# Zymomonas mobilis lipA – Lipoyl synthase

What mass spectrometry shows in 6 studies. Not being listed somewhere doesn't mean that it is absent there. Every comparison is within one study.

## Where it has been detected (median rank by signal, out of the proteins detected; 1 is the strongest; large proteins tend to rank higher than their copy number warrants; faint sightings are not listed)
  cultured cells  #700 of 1500 (6 studies, 580 to 830)

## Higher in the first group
  Zymomonas mobilis ZM4 cultures in minimal glucose medium; oxygen exposure for 60 min vs anaerobic time zero: 1.6-fold (n=3)
  Zymomonas mobilis ZM4 cultures in minimal glucose medium; oxygen exposure for 120 min vs anaerobic time zero: 1.6-fold (n=3)
  extracellular fraction (culture supernatant) of Zymomonas mobilis ZM4 expressing Caulobacter crescentus glycosyl hydrolase GH3; cellobiose-adapted growth vs glucose growth: 1.8-fold (n=3)
  extracellular fraction (culture supernatant) of Zymomonas mobilis ZM4 expressing Caulobacter crescentus glycosyl hydrolase GH3; sucrose-adapted growth vs glucose growth: 1.7-fold (n=3)